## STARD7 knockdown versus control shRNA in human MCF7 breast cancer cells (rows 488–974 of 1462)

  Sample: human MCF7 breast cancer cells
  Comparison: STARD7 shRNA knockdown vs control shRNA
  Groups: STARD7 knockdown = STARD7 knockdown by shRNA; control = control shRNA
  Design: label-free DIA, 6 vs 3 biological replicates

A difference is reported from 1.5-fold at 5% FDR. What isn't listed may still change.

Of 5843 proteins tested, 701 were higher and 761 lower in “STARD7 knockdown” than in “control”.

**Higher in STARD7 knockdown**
  OSBPL2 [1.9×, 6/6 agree, q=1e-05]
  CHAMP1 [1.9×, 6/6 agree, q=4e-06]
  CYHR1 [1.9×, 6/6 agree, q=0.0001]
  NIPSNAP3A [1.9×, 6/6 agree, q=0.0006]
  PALM3 [1.9×, 6/6 agree, q=0.0001]
  ARV1 [1.9×, 6/6 agree, q=0.002]
  HDHD2 [1.9×, 6/6 agree, q=4e-05]
  NCSTN [1.9×, 6/6 agree, q=8e-05]
  COX6A1 [1.9×, 6/6 agree, q=0.0005]
  GATD1 [1.9×, 6/6 agree, q=0.0005]
  GAA [1.9×, 6/6 agree, q=1e-05]
  ANKIB1 [1.9×, 6/6 agree, q=0.0003]
  RUFY1 [1.9×, 6/6 agree, q=4e-06]
  TNFRSF10A [1.9×, 6/6 agree, q=0.0003]
  P3H1 [1.9×, 6/6 agree, q=1e-05]
  HMGN3 [1.9×, 6/6 agree, q=0.007]
  GPR108 [1.9×, 6/6 agree, q=5e-05]
  GCAT [1.9×, 6/6 agree, q=0.0002]
  ZDHHC13 [1.9×, 6/6 agree, q=3e-06]
  DUSP23 [1.9×, 6/6 agree, q=4e-05]
  PPFIA3 [1.9×, 6/6 agree, q=3e-05]
  RBKS [1.9×, 6/6 agree, q=7e-05]
  GPRC5A [1.9×, 6/6 agree, q=0.0002]
  SLC27A1 [1.9×, 6/6 agree, q=2e-05]
  IGF2R [1.9×, 6/6 agree, q=3e-06]
  ALDH4A1 [1.9×, 6/6 agree, q=1e-05]
  TMX3 [1.9×, 6/6 agree, q=7e-06]
  LASP1 [1.9×, 6/6 agree, q=6e-06]
  SNX30 [1.9×, 6/6 agree, q=3e-05]
  AK3 [1.9×, 6/6 agree, q=4e-05]
  TRAF4 [1.9×, 6/6 agree, q=0.0001]
  RAB11FIP4 [1.9×, 6/6 agree, q=4e-05]
  FAM3C [1.9×, 6/6 agree, q=4e-06]
  C19orf25 [1.9×, 6/6 agree, q=0.0002]
  HLA-E [1.8×, 6/6 agree, q=0.0002]
  PROM2 [1.8×, 6/6 agree, q=0.0003]
  SNX8 [1.8×, 5/5 agree, q=0.001]
  CRELD2 [1.8×, 6/6 agree, q=0.001]
  LAMC1 [1.8×, 6/6 agree, q=3e-05]
  FARP1 [1.8×, 6/6 agree, q=3e-05]
  IMPACT [1.8×, 6/6 agree, q=3e-05]
  PEAK1 [1.8×, 6/6 agree, q=0.0005]
  LSS [1.8×, 6/6 agree, q=7e-06]
  DLG3 [1.8×, 6/6 agree, q=2e-06]
  ACOT8 [1.8×, 6/6 agree, q=7e-06]
  JPT2 [1.8×, 6/6 agree, q=0.003]
  STX8 [1.8×, 6/6 agree, q=4e-05]
  UBR1 [1.8×, 6/6 agree, q=0.02]
  RBL2 [1.8×, 6/6 agree, q=0.002]
  FBP1 [1.8×, 6/6 agree, q=0.0002]
  SEC24D [1.8×, 6/6 agree, q=7e-05]
  CETN2 [1.8×, 6/6 agree, q=2e-05]
  GPX4 [1.8×, 6/6 agree, q=0.005]
  AKR1A1 [1.8×, 6/6 agree, q=2e-05]
  SVIP [1.8×, 6/6 agree, q=1e-06]
  TSTD1 [1.8×, 6/6 agree, q=6e-06]
  GNB1 [1.8×, 6/6 agree, q=0.0008]
  CCNT2 [1.8×, 6/6 agree, q=0.0003]
  TP53RK [1.8×, 6/6 agree, q=0.0008]
  GDI1 [1.8×, 6/6 agree, q=9e-05]
  CDK5RAP3 [1.8×, 6/6 agree, q=6e-06]
  ENO2 [1.8×, 6/6 agree, q=0.008]
  SFXN2 [1.8×, 6/6 agree, q=0.0001]
  EPCAM [1.8×, 6/6 agree, q=9e-06]
  PDXP [1.8×, 6/6 agree, q=0.003]
  NUCKS1 [1.8×, 6/6 agree, q=0.0006]
  QSOX1 [1.8×, 6/6 agree, q=4e-05]
  BCAS3 [1.8×, 6/6 agree, q=9e-06]
  TTC19 [1.8×, 6/6 agree, q=0.0002]
  SPAG7 [1.8×, 6/6 agree, q=0.002]
  ALG13 [1.8×, 6/6 agree, q=9e-05]
  CAMLG [1.8×, 6/6 agree, q=1e-05]
  UBE3C [1.8×, 6/6 agree, q=0.0002]
  VGLL4 [1.8×, 6/6 agree, q=0.006]
  SIAE [1.8×, 6/6 agree, q=1e-05]
  ABHD12 [1.8×, 6/6 agree, q=3e-05]
  SEPTIN10 [1.8×, 6/6 agree, q=0.0001]
  UFL1 [1.8×, 6/6 agree, q=0.001]
  OSBP [1.8×, 6/6 agree, q=2e-06]
  PGLS [1.8×, 6/6 agree, q=7e-05]
  PFKFB2 [1.8×, 6/6 agree, q=0.004]
  B3GALT6 [1.8×, 6/6 agree, q=0.0003]
  TMEM120B [1.8×, 5/5 agree, q=0.003]
  TBC1D9B [1.8×, 6/6 agree, q=7e-06]
  SGSH [1.8×, 6/6 agree, q=3e-05]
  GLT8D1 [1.8×, 6/6 agree, q=0.0005]
  ATRN [1.8×, 6/6 agree, q=0.003]
  COMTD1 [1.8×, 6/6 agree, q=0.0002]
  WDR11 [1.8×, 6/6 agree, q=8e-06]
  UBTD2 [1.8×, 6/6 agree, q=0.006]
  GIT2 [1.8×, 6/6 agree, q=0.002]
  ISG15 [1.8×, 6/6 agree, q=0.01]
  SLK [1.8×, 6/6 agree, q=2e-05]
  NPDC1 [1.8×, 6/6 agree, q=1e-05]
  CIB1 [1.8×, 6/6 agree, q=2e-05]
  SNTB2 [1.8×, 6/6 agree, q=0.0001]
  GPATCH11 [1.8×, 6/6 agree, q=0.0003]
  GDAP2 [1.8×, 6/6 agree, q=0.0001]
  VAMP3 [1.8×, 6/6 agree, q=3e-05]
  MCCC1 [1.8×, 6/6 agree, q=6e-06]
  GOLIM4 [1.8×, 6/6 agree, q=0.0002]
  PEX13 [1.8×, 6/6 agree, q=0.001]
  STX7 [1.8×, 6/6 agree, q=9e-06]
  PHAF1 [1.8×, 6/6 agree, q=0.002]
  PPP1R3D [1.8×, 6/6 agree, q=0.0009]
  UNC13B [1.8×, 6/6 agree, q=0.0007]
  GALNT12 [1.8×, 6/6 agree, q=0.0003]
  EPB41L4B [1.8×, 6/6 agree, q=0.0003]
  PIGH [1.8×, 6/6 agree, q=5e-05]
  FRS2 [1.8×, 6/6 agree, q=0.001]
  EML2 [1.8×, 6/6 agree, q=0.0002]
  GLIPR2 [1.8×, 6/6 agree, q=0.0008]
  DDT [1.8×, 6/6 agree, q=0.0006]
  PCSK1N [1.8×, 6/6 agree, q=0.005]
  GDF15 [1.8×, 6/6 agree, q=0.01]
  ZNF185 [1.8×, 6/6 agree, q=1e-05]
  GALM [1.8×, 6/6 agree, q=6e-05]
  TXNRD2 [1.8×, 6/6 agree, q=2e-05]
  WDR44 [1.8×, 6/6 agree, q=6e-05]
  PMM1 [1.8×, 6/6 agree, q=0.03]
  PAXX [1.8×, 6/6 agree, q=0.0007]
  INPP5K [1.8×, 6/6 agree, q=0.004]
  TMEM63B [1.8×, 6/6 agree, q=0.0002]
  NEMF [1.8×, 6/6 agree, q=1e-05]
  PTPRF [1.7×, 6/6 agree, q=2e-06]
  ETFDH [1.7×, 6/6 agree, q=9e-06]
  STXBP2 [1.7×, 6/6 agree, q=4e-06]
  GPD2 [1.7×, 6/6 agree, q=4e-05]
  HEATR5B [1.7×, 6/6 agree, q=0.002]
  KIF3B [1.7×, 6/6 agree, q=1e-05]
  SRSF4 [1.7×, 6/6 agree, q=3e-06]
  GTF2E1 [1.7×, 6/6 agree, q=0.001]
  GCC2 [1.7×, 6/6 agree, q=1e-05]
  VRK3 [1.7×, 6/6 agree, q=7e-05]
  VAC14 [1.7×, 6/6 agree, q=0.0004]
  COPS7A [1.7×, 6/6 agree, q=0.003]
  TMC7 [1.7×, 6/6 agree, q=0.002]
  GLB1 [1.7×, 6/6 agree, q=1e-05]
  LRRFIP1 [1.7×, 6/6 agree, q=0.0002]
  ACAA1 [1.7×, 6/6 agree, q=2e-05]
  DNAJC10 [1.7×, 6/6 agree, q=1e-05]
  TSC1 [1.7×, 6/6 agree, q=0.001]
  CDC42BPG [1.7×, 6/6 agree, q=0.0002]
  ANKRD27 [1.7×, 6/6 agree, q=5e-05]
  ABL2 [1.7×, 6/6 agree, q=0.03]
  ACSS2 [1.7×, 6/6 agree, q=0.002]
  SCAMP1 [1.7×, 6/6 agree, q=0.002]
  LYRM2 [1.7×, 6/6 agree, q=1e-05]
  TOLLIP [1.7×, 6/6 agree, q=1e-05]
  PLEKHA1 [1.7×, 6/6 agree, q=7e-05]
  PIGG [1.7×, 6/6 agree, q=0.004]
  TAPBP [1.7×, 6/6 agree, q=0.0009]
  ASS1 [1.7×, 6/6 agree, q=0.0003]
  NAGA [1.7×, 6/6 agree, q=0.0003]
  USP28 [1.7×, 6/6 agree, q=0.005]
  LIMCH1 [1.7×, 6/6 agree, q=5e-05]
  TMEM120A [1.7×, 6/6 agree, q=6e-06]
  NPEPPS [1.7×, 6/6 agree, q=5e-06]
  MAPK8 [1.7×, 6/6 agree, q=8e-05]
  GOLGA5 [1.7×, 6/6 agree, q=6e-05]
  CDK5 [1.7×, 6/6 agree, q=0.0001]
  GDPD3 [1.7×, 6/6 agree, q=4e-06]
  GFM2 [1.7×, 6/6 agree, q=0.0002]
  MEAK7 [1.7×, 6/6 agree, q=2e-05]
  VAPB [1.7×, 6/6 agree, q=3e-05]
  GPD1L [1.7×, 6/6 agree, q=0.0001]
  SELENOT [1.7×, 6/6 agree, q=0.001]
  RABEP1 [1.7×, 6/6 agree, q=0.0002]
  EIF2AK3 [1.7×, 6/6 agree, q=2e-05]
  SUMF2 [1.7×, 6/6 agree, q=1e-05]
  MLYCD [1.7×, 6/6 agree, q=1e-05]
  CLDN3 [1.7×, 6/6 agree, q=0.002]
  TM9SF2 [1.7×, 6/6 agree, q=0.01]
  ABCB8 [1.7×, 6/6 agree, q=8e-05]
  CHPT1 [1.7×, 6/6 agree, q=0.0003]
  ATXN3 [1.7×, 6/6 agree, q=0.0002]
  UTRN [1.7×, 6/6 agree, q=6e-06]
  SYTL2 [1.7×, 6/6 agree, q=2e-06]
  SIRT5 [1.7×, 6/6 agree, q=0.002]
  TMED8 [1.7×, 6/6 agree, q=8e-05]
  SPAG1 [1.7×, 6/6 agree, q=4e-05]
  CAT [1.7×, 6/6 agree, q=4e-06]
  AHCYL1 [1.7×, 6/6 agree, q=5e-06]
  RABGGTA [1.7×, 6/6 agree, q=0.0004]
  TARS3 [1.7×, 6/6 agree, q=0.008]
  CKAP4 [1.7×, 6/6 agree, q=1e-05]
  DDRGK1 [1.7×, 6/6 agree, q=0.0003]
  COA5 [1.7×, 6/6 agree, q=0.0008]
  SECISBP2 [1.7×, 6/6 agree, q=0.003]
  TMOD2 [1.7×, 6/6 agree, q=2e-05]
  ARFGAP3 [1.7×, 6/6 agree, q=3e-05]
  KCTD18 [1.7×, 6/6 agree, q=0.003]
  TBC1D4 [1.7×, 6/6 agree, q=0.0003]
  POGLUT2 [1.7×, 6/6 agree, q=0.003]
  NAGPA [1.7×, 6/6 agree, q=0.001]
  RAB6B [1.7×, 6/6 agree, q=0.002]
  CRIP2 [1.7×, 6/6 agree, q=1e-05]
  WWOX [1.7×, 6/6 agree, q=3e-05]
  HECTD4 [1.7×, 6/6 agree, q=0.0005]
  SAMHD1 [1.7×, 6/6 agree, q=9e-05]
  DNAJC25 [1.7×, 6/6 agree, q=0.0002]
  ELAPOR1 [1.7×, 6/6 agree, q=0.0002]
  MARVELD2 [1.7×, 6/6 agree, q=5e-05]
  ENDOD1 [1.7×, 6/6 agree, q=9e-06]
  HRAS [1.7×, 6/6 agree, q=0.002]
  UFSP2 [1.7×, 6/6 agree, q=0.001]
  BMP2K [1.7×, 6/6 agree, q=0.0003]
  DOP1B [1.7×, 6/6 agree, q=0.0003]
  DNAJC21 [1.7×, 6/6 agree, q=0.0004]
  F10 [1.7×, 6/6 agree, q=0.0004]
  SLC4A2 [1.7×, 6/6 agree, q=1e-05]
  EPS15 [1.7×, 6/6 agree, q=0.0005]
  CTSB [1.7×, 6/6 agree, q=6e-05]
  BCAP29 [1.7×, 6/6 agree, q=0.005]
  CD99 [1.7×, 6/6 agree, q=0.002]
  PPT1 [1.7×, 6/6 agree, q=0.0005]
  LPGAT1 [1.7×, 6/6 agree, q=0.0007]
  EPHX1 [1.7×, 6/6 agree, q=0.001]
  RAB11B [1.7×, 6/6 agree, q=1e-05]
  TKFC [1.7×, 6/6 agree, q=1e-05]
  ACADSB [1.7×, 6/6 agree, q=9e-06]
  BACC1 [1.7×, 6/6 agree, q=2e-05]
  PCCA [1.7×, 6/6 agree, q=8e-06]
  TMEM238 [1.7×, 6/6 agree, q=0.0002]
  OTUD7B [1.7×, 6/6 agree, q=0.0003]
  FGFR4 [1.7×, 6/6 agree, q=0.007]
  TNRC6A [1.7×, 6/6 agree, q=0.0001]
  AKR7A2 [1.7×, 6/6 agree, q=9e-05]
  TLK2 [1.7×, 6/6 agree, q=0.0003]
  CTNND1 [1.7×, 6/6 agree, q=1e-05]
  NAGLU [1.7×, 6/6 agree, q=0.001]
  VAMP7 [1.7×, 6/6 agree, q=0.0001]
  DHRS13 [1.7×, 6/6 agree, q=0.0002]
  IFT74 [1.6×, 6/6 agree, q=0.0001]
  GPR89A/GPR89B [1.6×, 6/6 agree, q=0.01]
  STARD10 [1.6×, 6/6 agree, q=6e-05]
  COPG2 [1.6×, 6/6 agree, q=0.0001]
  SORT1 [1.6×, 6/6 agree, q=0.0005]
  WDR20 [1.6×, 6/6 agree, q=0.003]
  GOLT1B [1.6×, 6/6 agree, q=0.01]
  GNAS [1.6×, 6/6 agree, q=1e-05]
  PKD2 [1.6×, 6/6 agree, q=0.0004]
  FAM114A2 [1.6×, 6/6 agree, q=4e-05]

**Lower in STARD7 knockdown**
  POLA2 [2.2×, 6/6 agree, q=1e-05]
  CAPN15 [2.2×, 3/3 agree, q=0.002]
  IVNS1ABP [2.2×, 6/6 agree, q=0.0001]
  GINS3 [2.2×, 6/6 agree, q=2e-06]
  PRRC2B [2.2×, 6/6 agree, q=2e-06]
  RAD51C [2.2×, 6/6 agree, q=3e-05]
  DHFR [2.2×, 6/6 agree, q=7e-06]
  POLE [2.2×, 6/6 agree, q=8e-06]
  CEBPZOS [2.2×, 4/4 agree, q=0.0008]
  NCAPD2 [2.2×, 6/6 agree, q=9e-06]
  FHL2 [2.2×, 6/6 agree, q=4e-05]
  QKI [2.2×, 6/6 agree, q=2e-06]
  SRRM2 [2.2×, 6/6 agree, q=9e-07]
  AK4 [2.1×, 6/6 agree, q=3e-07]
  CHST14 [2.1×, 4/4 agree, q=0.002]
  SH2D3A [2.1×, 2/2 agree, q=0.01]
  DNAJB12 [2.1×, 6/6 agree, q=2e-06]
  RIF1 [2.1×, 6/6 agree, q=3e-06]
  SDHAF2 [2.1×, 6/6 agree, q=8e-07]
  NACC2 [2.1×, 6/6 agree, q=1e-05]
  BAG3 [2.1×, 6/6 agree, q=6e-07]
  PRSS23 [2.1×, 3/3 agree, q=0.002]
  KITLG [2.1×, 6/6 agree, q=0.0001]
  DUT [2.1×, 6/6 agree, q=4e-07]
  ATAD1 [2.1×, 6/6 agree, q=6e-06]
  ZC3H8 [2.1×, 6/6 agree, q=4e-06]
  SEMA4C [2.1×, 6/6 agree, q=5e-05]
  EFHD1 [2.1×, 5/5 agree, q=0.0008]
  GMIP [2.1×, 6/6 agree, q=0.001]
  BIN3 [2.1×, 2/2 agree, q=0.002]
  SMARCC2 [2.1×, 6/6 agree, q=8e-07]
  AKAP11 [2.1×, 6/6 agree, q=8e-06]
  THAP4 [2.1×, 6/6 agree, q=0.0001]
  EP400 [2.1×, 6/6 agree, q=2e-06]
  NEK7 [2.1×, 6/6 agree, q=0.0003]
  EPN2 [2.1×, 6/6 agree, q=0.0003]
  JARID2 [2.1×, 4/4 agree, q=0.0005]
  ATXN2L [2.1×, 6/6 agree, q=5e-06]
  CIAPIN1 [2.1×, 6/6 agree, q=5e-05]
  POMP [2.1×, 6/6 agree, q=0.0004]
  PRR11 [2.1×, 5/5 agree, q=0.002]
  ORC2 [2.1×, 6/6 agree, q=2e-06]
  MAP2K3 [2.1×, 6/6 agree, q=3e-05]
  PRIM1 [2.1×, 6/6 agree, q=2e-05]
  PLXND1 [2.1×, 5/5 agree, q=0.0003]
  PYCR1 [2.1×, 6/6 agree, q=5e-06]
  C11orf98 [2.1×, 6/6 agree, q=7e-07]
  NOTCH3 [2.1×, 6/6 agree, q=2e-05]
  RAF1 [2.1×, 6/6 agree, q=6e-05]
  INO80E [2×, 6/6 agree, q=0.003]
  NOL4L [2×, 6/6 agree, q=0.0001]
  FAM111B [2×, 4/4 agree, q=0.005]
  ALDH1A3 [2×, 6/6 agree, q=8e-05]
  EIF1AD [2×, 6/6 agree, q=0.0002]
  TTC4 [2×, 6/6 agree, q=3e-06]
  CDK4 [2×, 5/5 agree, q=0.001]
  TTK [2×, 4/4 agree, q=0.01]
  HGH1 [2×, 6/6 agree, q=3e-06]
  PUM1 [2×, 6/6 agree, q=8e-07]
  E2F6 [2×, 4/4 agree, q=0.004]
  PIAS4 [2×, 6/6 agree, q=1e-05]
  SMPD4 [2×, 6/6 agree, q=0.002]
  ATP2B4 [2×, 6/6 agree, q=7e-06]
  JADE2 [2×, 3/3 agree, q=0.002]
  HDAC2 [2×, 6/6 agree, q=5e-05]
  HPDL [2×, 6/6 agree, q=3e-06]
  TNRC18 [2×, 6/6 agree, q=0.0002]
  SLC39A6 [2×, 6/6 agree, q=4e-05]
  TLN1 [2×, 6/6 agree, q=3e-06]
  BRD7 [2×, 6/6 agree, q=4e-05]
  POLR2A [2×, 6/6 agree, q=1e-06]
  PLOD2 [2×, 6/6 agree, q=9e-05]
  KMT2B [2×, 6/6 agree, q=2e-05]
  RILPL1 [2×, 6/6 agree, q=0.0002]
  NR2F1 [2×, 2/2 agree, q=0.008]
  CUX1 [2×, 6/6 agree, q=3e-06]
  CDKAL1 [2×, 6/6 agree, q=3e-05]
  NCAPH [2×, 6/6 agree, q=2e-06]
  CLNS1A [2×, 6/6 agree, q=4e-05]
  HSF1 [2×, 6/6 agree, q=0.0001]
  BCAR1 [2×, 6/6 agree, q=2e-05]
  HDAC7 [2×, 6/6 agree, q=9e-05]
  DUSP11 [2×, 6/6 agree, q=2e-05]
  ABCD1 [2×, 6/6 agree, q=7e-05]
  CYP20A1 [2×, 6/6 agree, q=0.01]
  FSCN1 [2×, 6/6 agree, q=0.002]
  CHAF1B [2×, 6/6 agree, q=0.0003]
  TNFRSF12A [2×, 6/6 agree, q=0.0008]
  CNN2 [2×, 6/6 agree, q=2e-05]
  TMEM223 [2×, 6/6 agree, q=0.0001]
  COL12A1 [2×, 6/6 agree, q=0.0001]
  NUFIP1 [2×, 6/6 agree, q=2e-05]
  SMARCB1 [2×, 6/6 agree, q=5e-05]
  BCL7C [1.9×, 6/6 agree, q=0.001]
  GINS4 [1.9×, 6/6 agree, q=0.0002]
  LAD1 [1.9×, 6/6 agree, q=2e-06]
  NHS [1.9×, 6/6 agree, q=0.0009]
  DPF2 [1.9×, 6/6 agree, q=8e-06]
  ZMIZ1 [1.9×, 6/6 agree, q=0.0001]
  MID1IP1 [1.9×, 6/6 agree, q=0.0002]
  TOP3A [1.9×, 6/6 agree, q=0.0001]
  PRIM2 [1.9×, 6/6 agree, q=9e-05]
  COBLL1 [1.9×, 6/6 agree, q=6e-05]
  BRD3 [1.9×, 6/6 agree, q=6e-06]
  URB1 [1.9×, 5/5 agree, q=0.0002]
  UBE2O [1.9×, 6/6 agree, q=9e-05]
  CIC [1.9×, 6/6 agree, q=1e-05]
  PYCR2 [1.9×, 6/6 agree, q=8e-05]
  EPHA4 [1.9×, 6/6 agree, q=0.0002]
  YEATS4 [1.9×, 6/6 agree, q=2e-05]
  MCM5 [1.9×, 6/6 agree, q=2e-06]
  KCTD5 [1.9×, 6/6 agree, q=1e-05]
  NOP53 [1.9×, 6/6 agree, q=9e-06]
  MAP7D1 [1.9×, 6/6 agree, q=2e-05]
  VPS72 [1.9×, 6/6 agree, q=1e-05]
  SAP130 [1.9×, 6/6 agree, q=8e-06]
  MAVS [1.9×, 6/6 agree, q=0.0001]
  GTPBP1 [1.9×, 6/6 agree, q=0.0002]
  OTUD4 [1.9×, 6/6 agree, q=0.0003]
  SUPT6H [1.9×, 6/6 agree, q=2e-06]
  BAK1 [1.9×, 6/6 agree, q=0.002]
  AKT1S1 [1.9×, 6/6 agree, q=7e-06]
  MCM2 [1.9×, 6/6 agree, q=3e-06]
  SMTN [1.9×, 5/5 agree, q=0.0001]
  GPC6 [1.9×, 6/6 agree, q=0.0003]
  NUMB [1.9×, 6/6 agree, q=1e-06]
  MEN1 [1.9×, 6/6 agree, q=0.0005]
  ARHGEF26 [1.9×, 6/6 agree, q=0.002]
  FBRS [1.9×, 6/6 agree, q=0.0002]
  CCDC85B [1.9×, 6/6 agree, q=0.0004]
  TSPYL1 [1.9×, 6/6 agree, q=2e-06]
  POLRMT [1.9×, 6/6 agree, q=2e-05]
  TMEM132A [1.9×, 6/6 agree, q=0.0002]
  DDX21 [1.9×, 6/6 agree, q=5e-06]
  TIPIN [1.9×, 6/6 agree, q=0.0005]
  IRF2 [1.9×, 6/6 agree, q=0.0002]
  STMN1 [1.9×, 6/6 agree, q=0.001]
  GPS2 [1.9×, 6/6 agree, q=0.0002]
  CEBPB [1.9×, 6/6 agree, q=0.0002]
  HECTD1 [1.9×, 6/6 agree, q=1e-05]
  NSA2 [1.9×, 6/6 agree, q=3e-06]
  PBRM1 [1.9×, 6/6 agree, q=2e-06]
  RCC2 [1.9×, 6/6 agree, q=9e-06]
  PPP2R1B [1.9×, 5/5 agree, q=0.0006]
  TSC22D2 [1.9×, 6/6 agree, q=1e-05]
  TEDC1 [1.9×, 6/6 agree, q=0.0001]
  AGFG2 [1.9×, 5/5 agree, q=0.006]
  TMEM123 [1.9×, 6/6 agree, q=0.002]
  HMGCR [1.9×, 6/6 agree, q=0.001]
  NFATC2 [1.9×, 6/6 agree, q=0.002]
  RIPOR1 [1.9×, 4/4 agree, q=0.001]
  CCNK [1.9×, 5/5 agree, q=0.005]
  ERAL1 [1.9×, 6/6 agree, q=5e-05]
  RAI1 [1.9×, 6/6 agree, q=2e-05]
  DBT [1.9×, 6/6 agree, q=5e-05]
  KMT2A [1.9×, 6/6 agree, q=2e-05]
  TRUB2 [1.9×, 6/6 agree, q=0.0002]
  CDK2 [1.9×, 6/6 agree, q=1e-05]
  IQGAP3 [1.8×, 6/6 agree, q=3e-05]
  SPEN [1.8×, 6/6 agree, q=2e-05]
  BAD [1.8×, 6/6 agree, q=8e-06]
  MCM3 [1.8×, 6/6 agree, q=7e-07]
  HAX1 [1.8×, 6/6 agree, q=3e-05]
  ADGRG1 [1.8×, 4/4 agree, q=0.0003]
  GATAD2A [1.8×, 6/6 agree, q=9e-06]
  ANKRD11 [1.8×, 2/2 agree, q=0.02]
  MTO1 [1.8×, 6/6 agree, q=0.0008]
  MSI2 [1.8×, 6/6 agree, q=2e-05]
  APBB2 [1.8×, 6/6 agree, q=0.0009]
  ARID5B [1.8×, 6/6 agree, q=0.0007]
  H2AZ1/H2AZ2 [1.8×, 6/6 agree, q=2e-05]
  VTA1 [1.8×, 6/6 agree, q=3e-06]
  LLPH [1.8×, 6/6 agree, q=2e-05]
  DPH2 [1.8×, 6/6 agree, q=0.0001]
  FAM20B [1.8×, 6/6 agree, q=0.0001]
  PPP4R3A [1.8×, 6/6 agree, q=0.0003]
  TAB2 [1.8×, 6/6 agree, q=0.0001]
  CDK5RAP1 [1.8×, 6/6 agree, q=0.0002]
  SETD5 [1.8×, 6/6 agree, q=0.002]
  RECQL4 [1.8×, 6/6 agree, q=8e-05]
  MME [1.8×, 6/6 agree, q=0.002]
  MRM2 [1.8×, 3/3 agree, q=0.007]
  RRM1 [1.8×, 6/6 agree, q=2e-05]
  SIPA1 [1.8×, 6/6 agree, q=2e-05]
  KCTD21 [1.8×, 3/3 agree, q=0.01]
  SMARCA2 [1.8×, 6/6 agree, q=0.0007]
  MAP7D3 [1.8×, 6/6 agree, q=2e-05]
  GEN1 [1.8×, 5/5 agree, q=0.0006]
  TRABD [1.8×, 5/5 agree, q=0.0003]
  GNL2 [1.8×, 6/6 agree, q=2e-06]
  FKBP10 [1.8×, 6/6 agree, q=6e-05]
  ESS2 [1.8×, 6/6 agree, q=8e-05]
  MED12L [1.8×, 6/6 agree, q=0.02]
  TONSL [1.8×, 6/6 agree, q=0.0004]
  ELL [1.8×, 6/6 agree, q=8e-05]
  KHSRP [1.8×, 6/6 agree, q=4e-05]
  DMAP1 [1.8×, 6/6 agree, q=2e-06]
  PALM [1.8×, 6/6 agree, q=0.0003]
  MCM7 [1.8×, 6/6 agree, q=3e-06]
  CELSR2 [1.8×, 6/6 agree, q=3e-05]
  ZNF106 [1.8×, 6/6 agree, q=0.0002]
  AMOTL2 [1.8×, 4/4 agree, q=0.002]
  MAGED2 [1.8×, 6/6 agree, q=5e-05]
  HSD3B7 [1.8×, 6/6 agree, q=0.007]
  CCDC88C [1.8×, 6/6 agree, q=0.0001]
  TMPO [1.8×, 6/6 agree, q=4e-06]
  PLEC [1.8×, 6/6 agree, q=1e-06]
  TSPYL4 [1.8×, 5/5 agree, q=0.005]
  CDK12 [1.8×, 6/6 agree, q=1e-05]
  C12orf57 [1.8×, 6/6 agree, q=0.001]
  NSD1 [1.8×, 6/6 agree, q=4e-05]
  GRSF1 [1.8×, 6/6 agree, q=7e-06]
  FLNA [1.8×, 6/6 agree, q=1e-05]
  SRGAP2 [1.8×, 6/6 agree, q=4e-06]
  MCM6 [1.8×, 6/6 agree, q=5e-06]
  SP1 [1.8×, 6/6 agree, q=0.0004]
  TXNDC9 [1.8×, 6/6 agree, q=5e-05]
  ROMO1 [1.8×, 6/6 agree, q=0.0002]
  PPDPF [1.8×, 6/6 agree, q=0.008]
  ANKRD52 [1.8×, 6/6 agree, q=0.008]
  MAP1B [1.8×, 6/6 agree, q=0.02]
  POLA1 [1.8×, 6/6 agree, q=0.0009]
  RPS21 [1.7×, 6/6 agree, q=0.0003]
  MCM4 [1.7×, 6/6 agree, q=3e-06]
  CANT1 [1.7×, 6/6 agree, q=0.0001]
  ITGB1BP1 [1.7×, 6/6 agree, q=0.0005]
  FNDC3A [1.7×, 6/6 agree, q=1e-05]
  SLC25A22 [1.7×, 6/6 agree, q=9e-06]
  DKK1 [1.7×, 6/6 agree, q=0.01]
  DDX24 [1.7×, 6/6 agree, q=1e-05]
  GTPBP8 [1.7×, 6/6 agree, q=0.0007]
  TFRC [1.7×, 6/6 agree, q=0.003]
  E2F3 [1.7×, 6/6 agree, q=0.009]
  POLR2D [1.7×, 6/6 agree, q=2e-05]
  YBX1 [1.7×, 6/6 agree, q=0.0009]
  BAZ2A [1.7×, 6/6 agree, q=0.0002]
  BRMS1 [1.7×, 6/6 agree, q=0.0002]
  BRD9 [1.7×, 6/6 agree, q=0.0002]
  MAP2K7 [1.7×, 6/6 agree, q=0.003]
  HTRA1 [1.7×, 6/6 agree, q=0.03]
  ANKLE2 [1.7×, 6/6 agree, q=6e-06]
  RGS12 [1.7×, 5/5 agree, q=0.001]
  ITGA3 [1.7×, 6/6 agree, q=0.0002]
  RCOR3 [1.7×, 6/6 agree, q=6e-05]